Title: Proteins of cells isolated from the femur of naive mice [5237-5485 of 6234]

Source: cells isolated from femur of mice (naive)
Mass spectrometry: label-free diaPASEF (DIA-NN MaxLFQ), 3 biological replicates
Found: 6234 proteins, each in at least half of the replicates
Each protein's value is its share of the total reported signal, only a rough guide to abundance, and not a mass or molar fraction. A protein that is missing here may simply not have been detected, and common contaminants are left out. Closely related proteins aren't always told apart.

rank	gene	amount (ppm)	seen_in
5237	Dnajc24	14	3/3
5238	Kbtbd11	14	3/3
5239	Tasor	14	3/3
5240	Ak4	14	3/3
5241	Insr	14	3/3
5242	Eed	14	3/3
5243	Mycbp2	14	3/3
5244	Smyd5	14	3/3
5245	Rassf4	14	3/3
5246	Bach1	14	3/3
5247	Cd14	14	2/3
5248	Nfatc1	14	3/3
5249	St3gal5	13	3/3
5250	Nav1	13	2/3
5251	Cog4	13	3/3
5252	Cdc123	13	3/3
5253	Specc1l	13	3/3
5254	Kri1	13	3/3
5255	Map3k20	13	3/3
5256	Prom1	13	2/3
5257	Tnfaip2	13	3/3
5258	Nxn	13	3/3
5259	Pacc1	13	3/3
5260	Aars2	13	3/3
5261	Mrpl23	13	3/3
5262	Man2a2	13	2/3
5263	Mtmr6	13	3/3
5264	Setd7	13	3/3
5265	Bltp3b	13	3/3
5266	Agpat2	13	2/3
5267	Cyth1	13	3/3
5268	Nsun5	13	2/3
5269	Cept1	13	2/3
5270	Ttc5	13	3/3
5271	Mup17	13	3/3
5272	Ptpn22	13	2/3
5273	Trappc2	13	3/3
5274	Rpp30	13	3/3
5275	Dhx30	13	3/3
5276	Exosc7	13	2/3
5277	Capn5	13	2/3
5278	Slc9a8	13	2/3
5279	Ccdc190	13	3/3
5280	Arhgap21	13	3/3
5281	Afg3l1	13	2/3
5282	Cfl2	13	2/3
5283	Cdh6	13	3/3
5284	Wdr44	13	3/3
5285	Smc6	13	3/3
5286	Leng1	13	2/3
5287	Smarcd1	13	3/3
5288	Sumf2	13	3/3
5289	Steap4	13	3/3
5290	Ube2s	13	3/3
5291	Acad11	13	2/3
5292	Echdc1	13	3/3
5293	Cwc25	13	3/3
5294	Slc25a51	13	2/3
5295	Itfg1	13	3/3
5296	Col11a1	13	2/3
5297	Srpk1	13	3/3
5298	Washc3	13	2/3
5299	Rcl1	13	3/3
5300	rp9	13	3/3
5301	Ankrd46	13	3/3
5302	Rbm45	13	3/3
5303	Ess2	13	3/3
5304	Ubp1	13	3/3
5305	Mrc2	13	3/3
5306	Naa35	13	3/3
5307	Nup37	13	3/3
5308	Mcm3ap	13	3/3
5309	Atg12	13	3/3
5310	Tox/Tox4	13	3/3
5311	Aim2	13	2/3
5312	Mrps30	13	3/3
5313	Brd1	13	3/3
5314	Antxr2	13	3/3
5315	Slc38a1	13	3/3
5316	Cryzl2	13	3/3
5317	Muc13	13	3/3
5318	Slc38a10	13	3/3
5319	Ccdc125	13	3/3
5320	Kcnd1	13	3/3
5321	Stambpl1	13	3/3
5322	Lpp	13	3/3
5323	Osbpl2	13	3/3
5324	Klc2	13	3/3
5325	Polb	13	2/3
5326	Pnisr	13	2/3
5327	Snip1	13	3/3
5328	Mzt2	13	3/3
5329	Elmo2	13	3/3
5330	Ralgapa1	13	3/3
5331	Parp14	13	2/3
5332	Scnm1	13	3/3
5333	Stx18	13	3/3
5334	Carnmt1	13	3/3
5335	Col18a1	13	2/3
5336	Mindy1	13	3/3
5337	Necap1	13	2/3
5338	Slu7	13	3/3
5339	Mocs1	13	3/3
5340	Spg21	13	3/3
5341	Usp9y	13	3/3
5342	Trak2	13	3/3
5343	Lrch1	13	3/3
5344	Retreg2	13	3/3
5345	Slc39a10	13	2/3
5346	Phykpl	13	2/3
5347	Naprt	13	2/3
5348	Sec14l1	13	3/3
5349	Pnp2	13	3/3
5350	Brpf3	13	3/3
5351	Alg2	13	3/3
5352	Gcfc2	13	3/3
5353	Mcat	13	3/3
5354	Mrpl3	13	2/3
5355	Homer1	13	2/3
5356	Osbpl7	12	2/3
5357	Sh2d4a	12	3/3
5358	Rbl2	12	3/3
5359	Zmiz2	12	2/3
5360	Polr1e	12	3/3
5361	Mark3	12	3/3
5362	Coq7	12	3/3
5363	Stat2	12	3/3
5364	F8a1	12	3/3
5365	Cdk7	12	3/3
5366	Zmym2	12	3/3
5367	Tcf25	12	3/3
5368	Homer3	12	3/3
5369	Leng8	12	3/3
5370	Galm	12	3/3
5371	Wdr11	12	3/3
5372	Mknk1	12	3/3
5373	Hpse	12	2/3
5374	Ltv1	12	3/3
5375	Cpped1	12	2/3
5376	Hopx	12	2/3
5377	Rab11fip5	12	3/3
5378	Ap4e1	12	3/3
5379	Abcc4	12	3/3
5380	Cenpt	12	3/3
5381	Dynlt1	12	3/3
5382	Grcc10	12	3/3
5383	Coq4	12	3/3
5384	Lonp2	12	3/3
5385	Cds2	12	3/3
5386	Nr2c2	12	3/3
5387	Ccdc174	12	3/3
5388	Prmt9	12	3/3
5389	Kit	12	3/3
5390	Gfer	12	2/3
5391	Sphk2	12	3/3
5392	Dnaaf9	12	3/3
5393	Plod2	12	3/3
5394	Nup42	12	3/3
5395	Ap1s1	12	3/3
5396	Mtch1	12	3/3
5397	Med24	12	2/3
5398	Zap70	12	3/3
5399	Rmdn1	12	3/3
5400	Csnk1g1	12	2/3
5401	Yipf3	12	3/3
5402	Yipf6	12	3/3
5403	Trim12a	12	3/3
5404	Ino80c	12	3/3
5405	Dtnbp1	12	3/3
5406	Kansl3	12	2/3
5407	Utp20	12	3/3
5408	Mib1	12	2/3
5409	Ube3c	12	2/3
5410	Fbp1	12	2/3
5411	Clptm1l	12	3/3
5412	L2hgdh	12	3/3
5413	Ccl6	12	3/3
5414	Klrb1a/Klrb1b/Klrb1c	12	3/3
5415	Rpp25l	12	3/3
5416	Itprid2	12	3/3
5417	Cbx8	12	3/3
5418	Mettl13	12	3/3
5419	Lias	12	3/3
5420	Prpf39	12	2/3
5421	Pwp2	12	3/3
5422	Med17	12	3/3
5423	Rnf14	12	3/3
5424	Pitpnm1	12	2/3
5425	Usp3	12	3/3
5426	Fam98a	12	2/3
5427	Mtmr1	12	2/3
5428	Entpd5	12	3/3
5429	Nfkb2	12	3/3
5430	D17h6s53e	12	3/3
5431	Dgkg	12	3/3
5432	Uck2	12	2/3
5433	Cwf19l2	12	3/3
5434	Ttc7a	12	2/3
5435	Kdm6a	12	3/3
5436	Fcgr4	12	3/3
5437	Ehmt1	12	3/3
5438	Slc9a6	12	3/3
5439	B4gat1	12	3/3
5440	Aven	12	3/3
5441	Ap4b1	12	3/3
5442	Neo1	12	2/3
5443	Tmc6	12	3/3
5444	Vps52	12	2/3
5445	Nid2	12	2/3
5446	Traf7	12	2/3
5447	Abhd17a	12	3/3
5448	Stn1	12	3/3
5449	Nt5dc2	12	2/3
5450	Med20	12	3/3
5451	Pkhd1l1	12	3/3
5452	Larp1b	12	3/3
5453	Pilrb	12	3/3
5454	Atp11c	12	2/3
5455	Tmco1	12	2/3
5456	Wdr46	12	3/3
5457	Cenpf	12	3/3
5458	Slc7a5	12	3/3
5459	Asf1b	12	3/3
5460	Tmub1	12	3/3
5461	Odr4	12	2/3
5462	Mrpl22	12	3/3
5463	Fancd2	12	3/3
5464	Ighd	12	3/3
5465	Fyco1	12	3/3
5466	Golph3	12	3/3
5467	Pnpla7	12	3/3
5468	Ly6d	12	3/3
5469	Trim21	12	3/3
5470	Trim56	12	3/3
5471	Rnf167	12	2/3
5472	Tmem104	12	3/3
5473	Poglut2	12	3/3
5474	Pigt	12	2/3
5475	Mroh1	12	3/3
5476	Nmt2	12	3/3
5477	Fads2	12	3/3
5478	Gcsh	12	3/3
5479	Tsc22d3	12	3/3
5480	Nfkbib	12	3/3
5481	Ccdc71l	12	3/3
5482	Klhdc4	12	3/3
5483	Kxd1	11	3/3
5484	Dnaaf5	11	3/3
5485	Rab38	11	2/3